**Homo sapiens Interferon regulatory factor 4 (IRF4)**

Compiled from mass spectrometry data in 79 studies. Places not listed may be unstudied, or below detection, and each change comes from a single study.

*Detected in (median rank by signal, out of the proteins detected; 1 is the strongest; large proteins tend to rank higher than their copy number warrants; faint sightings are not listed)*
- NCI-H929 cells	no. 130 of 8500 (1 study)
- SD-1 cells	no. 260 of 5700 (1 study)
- JJN-3 cells	no. 450 of 8400 (1 study)
- LP-1 cells	no. 590 of 8100 (1 study)
- KMS-34 cells	no. 470 of 4700 (1 study)
- lymphoma cell lines	no. 670 of 9100 (1 study)
- SeAx cells	no. 430 of 3500 (1 study)
- SK-MEL-239 cells	no. 510 of 4700 (1 study)
- MM.1S cells	no. 550 of 5400 (7 studies, 160 to 670)
- OPM-2 cells	no. 700 of 8100 (1 study)
- RC-K8 cells	no. 710 of 7800 (1 study)
- AMO-1 cells	no. 510 of 3900 (2 studies, 490 to 540)
- mature monocyte-derived dendritic cells	no. 540 of 3800 (1 study)
- lymphoblastoid cells	no. 540 of 3600 (2 studies, 450 to 640)
- monocyte-derived mature dendritic cells	no. 570 of 3900 (1 study)
- T cells	no. 670 of 4400 (5 studies, 590 to 3000)
- T2 cells	no. 710 of 4700 (1 study)
- RPMI-8226 cells	no. 820 of 6200 (2 studies, 630 to 1000)
- monocyte-derived mature dendritic cells (Homo sapiens with Human alphaherpesvirus 2)	no. 660 of 3900 (1 study)
- bone marrow plasma cells	no. 750 of 4900 (2 studies, 580 to 910)
- mature monocyte-derived dendritic cells (Homo sapiens with human herpesvirus 2)	no. 700 of 3800 (1 study)
- monocyte-derived mature dendritic cells (Homo sapiens with Human alphaherpesvirus 1)	no. 710 of 3900 (1 study)
- JeKo-1 cells	no. 900 of 5500 (1 study)
- mature monocyte-derived dendritic cells (Homo sapiens with human herpesvirus 1)	no. 830 of 3800 (1 study)
- CD4+ T cells	no. 1200 of 7700 (3 studies, 380 to 1800)
- induced regulatory T cells	no. 860 of 3500 (1 study)
- K029A cells	no. 1300 of 6600 (1 study)
- NALM-6 cells	no. 1700 of 8100 (1 study)
- HMy2.C1R cells	no. 1700 of 7700 (1 study)
- C1R cells	no. 1000 of 2200 (1 study)
- activated CD4+ T cells	no. 1300 of 3400 (1 study)
- CD8+ CAR-T cells	no. 1800 of 6400 (1 study)
- SK-MEL-28 cells	no. 2500 of 11000 (1 study)
- RS4;11 cells	no. 2100 of 5800 (1 study)
- Ramos cells	no. 2000 of 5500 (4 studies, 1600 to 2900)
- CD4+ CAR-T cells	no. 1900 of 5100 (1 study)
- cultured cancer cells	no. 2700 of 8300 (1 study)
- colon	no. 2200 of 4600 (2 studies, 1400 to 2900)
- chronic lymphocytic leukemia cells	no. 2000 of 3800 (3 studies, 1200 to 2300)
- MEL202 R625G-DEG cells	no. 3200 of 7900 (1 study)
- nasal mucosa	no. 2300 of 4000 (1 study)
- vertebra bone marrow	no. 3200 of 5400 (1 study)
- Burkitt lymphoma tumor	no. 3300 of 4900 (1 study)
- pelvis bone marrow	no. 3600 of 5500 (1 study)
- MV4-11 cells	no. 4200 of 7400 (1 study)
- melanoma	no. 4300 of 7400 (2 studies, 3500 to 5100)
- lung	no. 5000 of 9800 (2 studies, 4300 to 5600)
- iPSC-derived microglia	no. 4300 of 6700 (2 studies, 4300 to 4400)
- SEM cells	no. 4900 of 8100 (1 study)
- K562 cells	no. 5300 of 8100 (1 study)
- head and neck squamous cell carcinoma tumor	no. 6100 of 9200 (1 study)
- colorectal tumor	no. 6600 of 10000 (1 study)
- 1321N1 cells	no. 7100 of 11000 (1 study)

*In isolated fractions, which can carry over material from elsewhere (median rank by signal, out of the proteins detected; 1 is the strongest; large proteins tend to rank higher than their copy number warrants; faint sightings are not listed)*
- AMO-1 cells, cell surface	no. 380 of 2600 (3 studies, 360 to 620)
- EBV B lymphoblastoid cells, cell surface	no. 390 of 2700 (1 study)
- L363 cells, cell surface	no. 510 of 3000 (1 study)
- MM.1S cells, cell surface	no. 760 of 2900 (1 study)
- RPMI 8226 cells, cell surface	no. 750 of 2600 (2 studies, 510 to 990)
- plasma cells, cell surface	no. 910 of 3500 (1 study)

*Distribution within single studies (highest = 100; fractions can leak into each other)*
- haematopoietic and lymphoid cancer cell lines 100, skin cancer cell lines 60, kidney cancer cell lines 17, stomach cancer cell lines 14, down to pleura cancer cell lines 7
- EBV B lymphoblastoid cells cell surface 100, RS4;11 cells cell surface 7, KOPN-8 cells cell surface 4, SUP-B15 cells cell surface 4, down to BEL-1 cells cell surface 1
- SD-1 cells 100, RS4;11 cells 8, MV4-11 cells 1
- COG-LL-356h cells 100, CCRF-SB cells 95, SUP-B15 cells 40, MHH-CALL-3 cells 39, down to A3 cells 7

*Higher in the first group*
- primary B cells isolated from human peripheral blood and cultured | EBV infection (2 days) vs uninfected | 1.6-fold (n=3)
- primary B cells isolated from human peripheral blood and cultured | EBV infection (4 days) vs uninfected | 2.6-fold (n=3)
- primary B cells isolated from human peripheral blood and cultured | EBV infection (7 days) vs uninfected | 3-fold (n=3)
- primary B cells isolated from human peripheral blood and cultured | EBV infection (14 days) vs uninfected | 4.1-fold (n=3)
- primary B cells isolated from human peripheral blood and cultured | EBV infection (28 days) vs uninfected | 4.5-fold (n=3)
- human CD4+ T cells isolated from peripheral blood | anti-CD3/CD28 activation (12 h) vs unstimulated | quantified only in CD4 12 h (n=3)
- human CD8+ T cells isolated from peripheral blood | anti-CD3/CD28 activation with IL-2 (24 h) vs unstimulated | quantified only in CD8 24 h (n=3)
- primary chronic lymphocytic leukemia B cells from peripheral blood of patients, cultured ex vivo | 7 h after BCR stimulation vs before stimulation | 2.3-fold (n=6)
- primary chronic lymphocytic leukemia B cells from peripheral blood of patients, cultured ex vivo | 12 h after BCR stimulation vs before stimulation | 2.9-fold (n=6)
- primary chronic lymphocytic leukemia B cells from peripheral blood of patients, cultured ex vivo | 24 h after BCR stimulation vs before stimulation | 4.4-fold (n=6)
- primary chronic lymphocytic leukemia B cells from peripheral blood of patients, cultured ex vivo | 48 h after BCR stimulation vs before stimulation | 4.3-fold (n=6)
- primary chronic lymphocytic leukemia B cells from peripheral blood of patients, cultured ex vivo | 96 h after BCR stimulation vs before stimulation | 1.6-fold (n=6)
- H9 human embryonic stem cells differentiating into induced neurons by NGN2 induction | day 1 vs day 0 of neuronal differentiation | 8-fold (n=2)
- H9 human embryonic stem cells differentiating into induced neurons by NGN2 induction | day 2 vs day 0 of neuronal differentiation | 3.5-fold (n=2)
- human K029A melanoma cells | pitavastatin (24 h) vs DMSO, in BRAF-inhibitor resistant cells | 1.4-fold (n=3)
- laser-microdissected cells from FFPE lymph node tissue of a patient with composite lymphoma | classical Hodgkin lymphoma cells vs germinal centre B cells | 4.8-fold (n=4, technical repeats)
- laser-microdissected cells from FFPE lymph node tissue of a patient with composite lymphoma | classical Hodgkin lymphoma cells vs small lymphocytic lymphoma cells | 7.5-fold (n=4, technical repeats)
- IL-2 expanded human MAIT cells isolated from blood and cultured | stimulation (anti-CD3/CD28, IL-12, IL-18, 18 h) vs IL-2 only | 3.9-fold (n=4)
- human OCI-Ly18 diffuse large B cell lymphoma cells | EZH2 inhibitor vs DMSO | 1.5-fold (n=4)
- human OCI-Ly8 diffuse large B cell lymphoma cells | EZH2 inhibitor vs DMSO | 1.9-fold (n=4)
- human OCI-Ly8 diffuse large B cell lymphoma cells | DOT1L inhibitor plus EZH2 inhibitor vs DMSO | 2.2-fold (n=4)
- human ReNcell neural stem cells differentiated into neurons | day 3 vs day 0 of neuronal induction, 2D culture | 2.6-fold (n=2)
- human ReNcell neural stem cells differentiated into neurons | day 8 vs day 0 of neuronal induction, 2D culture | 2.8-fold (n=2)
- human ReNcell neural stem cells differentiated into neurons | day 18 vs day 0 of neuronal induction, 2D culture | 2.1-fold (n=2)
- human ReNcell neural stem cells differentiated into neurons | day 3 vs day 0 of neuronal induction, 3D culture | 1.7-fold (n=2); this study has 2 more such comparisons

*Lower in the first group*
- chromatin fraction of human BLaER1 cells | 24 h after induction vs uninduced, both DMSO vehicle | 2.4-fold (n=3)
- H9 human embryonic stem cells differentiating into induced neurons by NGN2 induction | day 4 vs day 0 of neuronal differentiation | 1.8-fold (n=2)
- H9 human embryonic stem cells differentiating into induced neurons by NGN2 induction | day 6 vs day 0 of neuronal differentiation | 3.9-fold (n=2)
- H9 human embryonic stem cells differentiating into induced neurons by NGN2 induction | day 8 vs day 0 of neuronal differentiation | 5.7-fold (n=2)
- H9 human embryonic stem cells differentiating into induced neurons by NGN2 induction | day 10 vs day 0 of neuronal differentiation | 5.2-fold (n=2)
- H9 human embryonic stem cells differentiating into induced neurons by NGN2 induction | day 12 vs day 0 of neuronal differentiation | 6.8-fold (n=2)
- human K029A melanoma cells | chronic BRAF-inhibitor resistant vs parental, both DMSO-treated | 35-fold (n=3)
- human MM.1S multiple myeloma cells | pomalidomide (24 h) vs DMSO | 1.4-fold (n=2)
- human MM.1S multiple myeloma cells | YKL-06-102 (24 h) vs DMSO | 1.4-fold (n=2)
- human MM1.S multiple myeloma cells | dexamethasone vs solvent control | 1.8-fold (n=4)
- human MM1.S multiple myeloma cells | dexamethasone plus spironolactone 10 µM vs solvent control | 2.1-fold (n=4)
- human MM.1S multiple myeloma cells | E14 (1 µM, 18 h) vs DMSO | 1.5-fold (n=4)
- monocyte-derived myeloid cells from healthy human blood donors | CAF-induced MDSC vs immature dendritic cells | quantified only in Immature DC (n=3)
- human NCI-H1944 lung adenocarcinoma cells | IFN-γ (48 h) vs no IFN-γ, both with PTP4A1 siRNA | 2-fold (n=3)
- human OMM2.5 uveal melanoma cells expressing Cas9 with a doxycycline-inducible CDS2 sgRNA | doxycycline-induced CDS2 knockout vs DMSO vehicle | 1.4-fold (n=3)

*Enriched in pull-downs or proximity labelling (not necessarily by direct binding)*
- streptavidin bead pull-downs from lysate of human INA-6 myeloma cells | probe BG135 pull-down vs control beads | 2.6-fold (n=3)
- streptavidin bead pull-downs from lysate of human INA-6 myeloma cells | probe BG138 pull-down vs control beads | 2-fold (n=3)
- RIME pull-downs from human OCI-Ly7 lymphoma cells | anti-PCGF6 pull-down vs rabbit IgG, DMSO-treated cells | 2-fold (n=4)
- anti-Strep pull-downs from KSHV-infected human TREx-BCBL1-RTA cells expressing strep-tagged proteins | vIRF1 AAA mutant pull-down vs GFP pull-down | 27-fold (n=2)

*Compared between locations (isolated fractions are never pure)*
- Homo sapiens cell surface | RS4;11 B-ALL cells vs EBV B lymphoblastoid cells | 15-fold lower (n=3)

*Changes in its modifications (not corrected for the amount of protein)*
- Y192 phosphotyrosine (Q15306): human TMD8 lymphoma cells expressing BTK | pirtobrutinib vs DMSO in wild-type BTK cells | 1.5-fold lower (n=2)
- Y325 phosphotyrosine (Q15306): human TMD8 lymphoma cells expressing BTK | BTK L528W vs wild-type BTK, both DMSO-treated | 1.5-fold lower (n=2)
- Y325 phosphotyrosine (Q15306): human TMD8 lymphoma cells expressing BTK | pirtobrutinib vs DMSO in wild-type BTK cells | 2.2-fold lower (n=2)
- Y325 phosphotyrosine (Q15306): human TMD8 lymphoma cells expressing BTK | pirtobrutinib vs DMSO in BTK L528W cells | 3.9-fold lower (n=3)
- Y335 phosphotyrosine (Q15306): human TMD8 lymphoma cells expressing BTK | pirtobrutinib vs DMSO in wild-type BTK cells | 2.4-fold lower (n=2)
- Y335 phosphotyrosine (Q15306): human TMD8 lymphoma cells expressing BTK | pirtobrutinib vs DMSO in BTK L528W cells | 7.3-fold lower (n=3)
- Y414 phosphotyrosine (Q15306): human TMD8 lymphoma cells expressing BTK | BTK L528W vs wild-type BTK, both DMSO-treated | 1.5-fold lower (n=2)
- Y414 phosphotyrosine (Q15306): human TMD8 lymphoma cells expressing BTK | pirtobrutinib vs DMSO in wild-type BTK cells | 2.1-fold lower (n=2)
- Y414 phosphotyrosine (Q15306): human TMD8 lymphoma cells expressing BTK | pirtobrutinib vs DMSO in BTK L528W cells | 3.5-fold lower (n=3)
- Y62 phosphotyrosine (Q15306): human TMD8 lymphoma cells expressing BTK | BTK L528W vs wild-type BTK, both DMSO-treated | 1.7-fold higher (n=2)
- Y62 phosphotyrosine (Q15306): human TMD8 lymphoma cells expressing BTK | pirtobrutinib vs DMSO in wild-type BTK cells | 1.8-fold higher (n=2)
- Y62 phosphotyrosine (Q15306): human TMD8 lymphoma cells expressing BTK | pirtobrutinib vs DMSO in BTK L528W cells | 1.5-fold higher (n=3)